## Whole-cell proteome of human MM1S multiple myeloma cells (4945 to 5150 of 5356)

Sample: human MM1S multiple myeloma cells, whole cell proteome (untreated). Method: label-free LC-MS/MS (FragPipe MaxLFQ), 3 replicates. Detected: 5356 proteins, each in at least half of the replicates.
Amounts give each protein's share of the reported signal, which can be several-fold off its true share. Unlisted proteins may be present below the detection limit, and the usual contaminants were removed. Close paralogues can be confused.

Cytochrome P450 2U1 (CYP2U1): 15 ppm; Ral GTPase-activating protein subunit beta (RALGAPB): 15 ppm; Eukaryotic translation initiation factor 4E type 3 (EIF4E3): 15 ppm; Dehydrogenase/reductase SDR family member 11 (DHRS11): 15 ppm; UPF0415 protein C7orf25 (C7orf25): 15 ppm; Krueppel-like factor 13 (KLF13): 15 ppm, found in 2 of 3; Phosphatidylinositol 3-kinase regulatory subunit alpha (PIK3R1): 15 ppm; Magnesium transporter MRS2 homolog, mitochondrial (MRS2): 15 ppm; Palmitoyltransferase ZDHHC13 (ZDHHC13): 15 ppm, found in 2 of 3; Retinoblastoma-like protein 2 (RBL2): 15 ppm, found in 2 of 3; Structural maintenance of chromosomes protein 6 (SMC6): 15 ppm; R3H domain-containing protein 1 (R3HDM1): 15 ppm; Transcriptional repressor NF-X1 (NFX1): 15 ppm; Golgi apparatus membrane protein TVP23 homolog B (TVP23B): 15 ppm, found in 2 of 3; Sodium/hydrogen exchanger 9 (SLC9A9): 15 ppm, found in 2 of 3; H(+)/Cl(-) exchange transporter 3 (CLCN3): 15 ppm.
Solute carrier family 38 member 10 (SLC38A10): 15 ppm; 8-oxo-dGDP phosphatase NUDT18 (NUDT18): 15 ppm; Centrosomal protein of 131 kDa (CEP131): 15 ppm; Putative RNA-binding protein 15B (RBM15B): 15 ppm; Sex comb on midleg-like protein 2 (SCML2): 15 ppm; UDP-glucuronic acid decarboxylase 1 (UXS1): 15 ppm; Outer kinetochore KNL1 complex subunit ZWINT (ZWINT): 15 ppm, found in 2 of 3; TATA-box-binding protein (TBP): 15 ppm, found in 2 of 3; Zinc finger protein RFP (TRIM27): 15 ppm; BCL-6 corepressor (BCOR): 15 ppm; Pre-B-cell leukemia transcription factor 1 (PBX1): 15 ppm; Mitotic checkpoint serine/threonine-protein kinase BUB1 (BUB1): 15 ppm; Mortality factor 4-like protein 2 (MORF4L2): 15 ppm, found in 2 of 3; Methylmalonic aciduria type A protein, mitochondrial (MMAA): 15 ppm; Mitochondrial inner membrane m-AAA protease component paraplegin (SPG7): 15 ppm; Colorectal mutant cancer protein (MCC): 15 ppm.
Rho guanine nucleotide exchange factor 18 (ARHGEF18): 15 ppm; Ribonuclease T2 (RNASET2): 15 ppm, found in 2 of 3; Inverted formin-2 (INF2): 15 ppm; F-box/WD repeat-containing protein 2 (FBXW2): 15 ppm; Spermatogenesis-defective protein 39 homolog (VIPAS39): 15 ppm; Very low-density lipoprotein receptor (VLDLR): 15 ppm; Protein SPT2 homolog (SPTY2D1): 15 ppm; Host cell factor 2 (HCFC2): 14 ppm; Cleavage and polyadenylation specificity factor subunit 4 (CPSF4): 14 ppm; Phosphatidylinositol-3,5-bisphosphate 3-phosphatase MTMR3 (MTMR3): 14 ppm; Microtubule-associated protein RP/EB family member 3 (MAPRE3): 14 ppm, found in 2 of 3; Uroporphyrinogen-III synthase (Mgu): 14 ppm; Histone acetyltransferase KAT8 (KAT8): 14 ppm; RNA/RNP complex-1-interacting phosphatase (DUSP11): 14 ppm, found in 2 of 3; Required for meiotic nuclear division protein 1 homolog (RMND1): 14 ppm; Ankyrin repeat and SAM domain-containing protein 1A (ANKS1A): 14 ppm.
Protein WWC3 (WWC3): 14 ppm; CAP-Gly domain-containing linker protein 1 (CLIP1): 14 ppm; E3 ubiquitin-protein ligase RNF123 (RNF123): 14 ppm; Autophagy-related protein 2 homolog A (ATG2A): 14 ppm; Ribonucleoprotein PTB-binding 2 (RAVER2): 14 ppm; A-kinase anchor protein 1, mitochondrial (AKAP1): 14 ppm; Nonsense-mediated mRNA decay factor SMG8 (SMG8): 14 ppm; Paxillin (PXN): 14 ppm; Protein NEDD1 (NEDD1): 14 ppm; Protein TMED8 (TMED8): 14 ppm; Tyrosine-protein phosphatase non-receptor type 9 (PTPN9): 14 ppm; Centrosome-associated protein 350 (CEP350): 14 ppm; Neuron navigator 1 (NAV1): 14 ppm, found in 2 of 3; Protein SCAI (SCAI): 14 ppm; Adenylate cyclase type 7 (ADCY7): 14 ppm; Transmembrane 9 superfamily member 1 (TM9SF1): 14 ppm.
Brain mitochondrial carrier protein 1 (SLC25A14): 14 ppm; CDC42 small effector protein 2 (CDC42SE2): 14 ppm; Mitogen-activated protein kinase kinase kinase 1 (MAP3K1): 14 ppm; Guanine nucleotide-binding protein G(q) subunit alpha (GNAQ): 14 ppm; Thioredoxin-interacting protein (TXNIP): 14 ppm; Polyribonucleotide 5'-hydroxyl-kinase Clp1 (CLP1): 14 ppm, found in 2 of 3; REST corepressor 1 (RCOR1): 14 ppm, found in 2 of 3; AT-rich interactive domain-containing protein 1B (ARID1B): 14 ppm; Very large A-kinase anchor protein (CRYBG3): 14 ppm; Centrosomal protein of 41 kDa (CEP41): 14 ppm; BLOC-2 complex member HPS6 (HPS6): 14 ppm; OTU domain-containing protein 4 (OTUD4): 14 ppm; Peroxisomal ATPase PEX6 (PEX6): 14 ppm; Threonine--tRNA ligase 2, cytoplasmic (TARS3): 14 ppm; Diphthine--ammonia ligase (DPH6): 14 ppm, found in 2 of 3; Nuclear speckle splicing regulatory protein 1 (NSRP1): 14 ppm.
OTU domain-containing protein 7B (OTUD7B): 14 ppm; Tudor domain-containing protein 3 (TDRD3): 14 ppm; Mitochondrial adenyl nucleotide antiporter SLC25A25 (SLC25A25): 14 ppm; Chromosome transmission fidelity protein 18 homolog (CHTF18): 14 ppm, found in 2 of 3; Transcription intermediary factor 1-alpha (TRIM24): 14 ppm; ASNSD1 upstream open reading frame protein (ASDURF): 14 ppm, found in 2 of 3; Adenosine 5'-monophosphoramidase HINT3 (HINT3): 14 ppm, found in 2 of 3; Synaptosomal-associated protein 47 (SNAP47): 14 ppm; GATOR2 complex protein WDR24 (WDR24): 14 ppm; Medium-chain acyl-CoA ligase ACSF2, mitochondrial (ACSF2): 14 ppm, found in 2 of 3; Programmed cell death protein 2-like (PDCD2L): 14 ppm, found in 2 of 3; Vesicle transport through interaction with t-SNAREs homolog 1B (VTI1B): 14 ppm; Actin maturation protease (ACTMAP): 14 ppm, found in 2 of 3; Protein NDNF (NDNF): 13 ppm; Cystathionine beta-synthase (CBS): 13 ppm; PAX-interacting protein 1 (PAXIP1): 13 ppm.
Inositol polyphosphate 5-phosphatase K (INPP5K): 13 ppm; Bridge-like lipid transfer protein family member 3B (BLTP3B): 13 ppm; HAUS augmin-like complex subunit 3 (HAUS3): 13 ppm; GRB10-interacting GYF protein 1 (GIGYF1): 13 ppm; Receptor-type tyrosine-protein phosphatase epsilon (PTPRE): 13 ppm; Ubiquitin carboxyl-terminal hydrolase 11 (USP11): 13 ppm, found in 2 of 3; Trinucleotide repeat-containing gene 6B protein (TNRC6B): 13 ppm; Chromodomain-helicase-DNA-binding protein 8 (CHD8): 13 ppm, found in 2 of 3; KH homology domain-containing protein 4 (KHDC4): 13 ppm; Histone deacetylase complex subunit SAP130 (SAP130): 13 ppm; Transmembrane protein 161A (TMEM161A): 13 ppm; Ubiquitin-conjugating enzyme E2 variant 3 (UEVLD): 13 ppm, found in 2 of 3; Zinc finger MYM-type protein 2 (ZMYM2): 13 ppm, found in 2 of 3; Spindlin interactor and repressor of chromatin-binding protein (SPINDOC): 13 ppm, found in 2 of 3; Transcription elongation factor A protein-like 4 (TCEAL4): 13 ppm, found in 2 of 3; TAF6-like RNA polymerase II p300/CBP-associated factor-associated factor 65 kDa subunit 6L (TAF6L): 13 ppm.
Lethal(2) giant larvae protein homolog 1 (LLGL1): 13 ppm; CXXC-type zinc finger protein 1 (CXXC1): 13 ppm; Mucolipin-1 (MCOLN1): 13 ppm; Microtubule-associated protein 2 (MAP2): 13 ppm; Mothers against decapentaplegic homolog 5 (SMAD5): 13 ppm, found in 2 of 3; Dyslexia-associated protein KIAA0319-like protein (KIAA0319L): 13 ppm; Connector enhancer of kinase suppressor of ras 1 (CNKSR1): 13 ppm; tRNA (adenine(58)-N(1))-methyltransferase, mitochondrial (TRMT61B): 13 ppm; Ras-related protein Rab-33B (RAB33B): 13 ppm, found in 2 of 3; Galectin-related protein (LGALSL): 13 ppm; Dipeptidyl peptidase 8 (DPP8): 13 ppm; Mediator of RNA polymerase II transcription subunit 29 (MED29): 13 ppm, found in 2 of 3; tRNA (guanosine(18)-2'-O)-methyltransferase TARBP1 (TARBP1): 13 ppm; Spastin (SPAST): 13 ppm; Inhibitor of nuclear factor kappa-B kinase subunit alpha (CHUK): 13 ppm; OTU domain-containing protein 5 (OTUD5): 13 ppm.
Anaphase-promoting complex subunit 10 (ANAPC10): 13 ppm; Sulfiredoxin-1 (SRXN1): 13 ppm, found in 2 of 3; 1-phosphatidylinositol 4,5-bisphosphate phosphodiesterase beta-3 (PLCB3): 13 ppm; 40-kDa huntingtin-associated protein (F8A1): 13 ppm; Erythroid differentiation-related factor 1 (EDRF1): 13 ppm; BTB/POZ domain-containing protein KCTD9 (KCTD9): 13 ppm; Tyrosine-protein kinase BTK (BTK): 13 ppm; Sodium-dependent multivitamin transporter (SLC5A6): 13 ppm, found in 2 of 3; Transmembrane protein 245 (TMEM245): 13 ppm, found in 2 of 3; Serpin H1 (SERPINH1): 13 ppm; Pleckstrin homology domain-containing family O member 2 (PLEKHO2): 13 ppm, found in 2 of 3; General transcription factor IIH subunit 3 (GTF2H3): 13 ppm, found in 2 of 3; DNA polymerase delta subunit 4 (POLD4): 13 ppm, found in 2 of 3; Mitochondrial ubiquitin ligase activator of NFKB 1 (MUL1): 13 ppm; Exosome complex component CSL4 (EXOSC1): 13 ppm, found in 2 of 3; Zinc finger C3H1 domain-containing protein (ZFC3H1): 13 ppm.
Transmembrane protein 62 (TMEM62): 13 ppm, found in 2 of 3; Ubiquitin carboxyl-terminal hydrolase 25 (USP25): 12 ppm, found in 2 of 3; Syntaxin-11 (STX11): 12 ppm, found in 2 of 3; Forkhead box protein J3 (FOXJ3): 12 ppm; DNA topoisomerase 2-binding protein 1 (TOPBP1): 12 ppm; Alpha-2-macroglobulin receptor-associated protein (LRPAP1): 12 ppm; Nuclear receptor coactivator 7 (NCOA7): 12 ppm; F-BAR and double SH3 domains protein 2 (FCHSD2): 12 ppm; Protein Niban 2 (NIBAN2): 12 ppm; Membrane-bound glycerophospholipid O-acyltransferase 1 (MBOAT1): 12 ppm, found in 2 of 3; Heat shock-related 70 kDa protein 2 (HSPA2): 12 ppm, found in 2 of 3; 12S rRNA N(4)-cytidine methyltransferase METTL15 (METTL15): 12 ppm; Terminal nucleotidyltransferase 5C (TENT5C): 12 ppm; Ubiquitin carboxyl-terminal hydrolase 3 (USP3): 12 ppm, found in 2 of 3; AP-4 complex subunit beta-1 (AP4B1): 12 ppm; Actin-related protein 8 (ACTR8): 12 ppm.
Nuclear GTPase SLIP-GC (NUGGC): 12 ppm, found in 2 of 3; Protein THEM6 (THEM6): 12 ppm, found in 2 of 3; DNA/RNA-binding protein KIN17 (KIN): 12 ppm, found in 2 of 3; Acyl-CoA (8-3)-desaturase (FADS1): 12 ppm, found in 2 of 3; POTE ankyrin domain family member I (POTEI): 12 ppm, found in 2 of 3; BEN domain-containing protein 3 (BEND3): 12 ppm; Transcription factor E2-alpha (TCF3): 12 ppm, found in 2 of 3; Lipoyl synthase, mitochondrial (LIAS): 12 ppm, found in 2 of 3; E3 ubiquitin-protein ligase MGRN1 (MGRN1): 12 ppm; Transient receptor potential cation channel subfamily V member 2 (TRPV2): 12 ppm, found in 2 of 3; Protein capicua homolog (CIC): 12 ppm, found in 2 of 3; Alpha-1,6-mannosylglycoprotein 6-beta-N-acetylglucosaminyltransferase A (MGAT5): 12 ppm, found in 2 of 3; Guanine nucleotide exchange factor subunit RIC1 (RIC1): 12 ppm; ATPase family AAA domain-containing protein 3B (ATAD3B): 12 ppm, found in 2 of 3; Transmembrane protein 120A (TMEM120A): 12 ppm, found in 2 of 3; Phosphatidylinositol 4-phosphate 5-kinase type-1 gamma (PIP5K1C): 12 ppm.
Son of sevenless homolog 1 (SOS1): 12 ppm, found in 2 of 3; StAR-related lipid transfer protein 3 (STARD3): 12 ppm, found in 2 of 3; Serine/threonine-protein kinase tousled-like 2 (TLK2): 12 ppm; Glypican-4 (GPC4): 12 ppm, found in 2 of 3; Centrosomal protein of 85 kDa (CEP85): 12 ppm, found in 2 of 3; Guanine nucleotide-binding protein-like 3-like protein (GNL3L): 12 ppm, found in 2 of 3; E3 SUMO-protein ligase NSE2 (NSMCE2): 12 ppm, found in 2 of 3; Cytochrome c oxidase assembly factor 1 homolog (COA1): 12 ppm; RING finger protein unkempt homolog (UNK): 12 ppm, found in 2 of 3; Bifunctional 3'-5' exonuclease/ATP-dependent helicase WRN (WRN): 12 ppm; Transient receptor potential cation channel subfamily M member 7 (TRPM7): 12 ppm; Calcipressin-1 (RCAN1): 12 ppm, found in 2 of 3; Centromere protein K (CENPK): 12 ppm, found in 2 of 3; Sodium/hydrogen exchanger 1 (SLC9A1): 12 ppm; Aryl hydrocarbon receptor nuclear translocator (ARNT): 12 ppm; Adaptin ear-binding coat-associated protein 1 (NECAP1): 12 ppm, found in 2 of 3.
Integrator complex subunit 8 (INTS8): 12 ppm; Glycylpeptide N-tetradecanoyltransferase 2 (NMT2): 12 ppm, found in 2 of 3; Protein arginine N-methyltransferase 9 (PRMT9): 11 ppm; RING1 and YY1-binding protein (RYBP): 11 ppm, found in 2 of 3; Gamma-tubulin complex component 5 (TUBGCP5): 11 ppm, found in 2 of 3; Calcium uptake protein 1, mitochondrial (MICU1): 11 ppm, found in 2 of 3; Zinc finger protein 654 (ZNF654): 11 ppm, found in 2 of 3; Integrator complex subunit 5 (INTS5): 11 ppm, found in 2 of 3; Centromere protein H (CENPH): 11 ppm, found in 2 of 3; Probable helicase senataxin (SETX): 11 ppm; F-box/LRR-repeat protein 15 (FBXL15): 11 ppm, found in 2 of 3; Non-structural maintenance of chromosomes element 1 homolog (NSMCE1): 11 ppm, found in 2 of 3; GPALPP motifs-containing protein 1 (GPALPP1): 11 ppm, found in 2 of 3; MAP/microtubule affinity-regulating kinase 3 (MARK3): 11 ppm.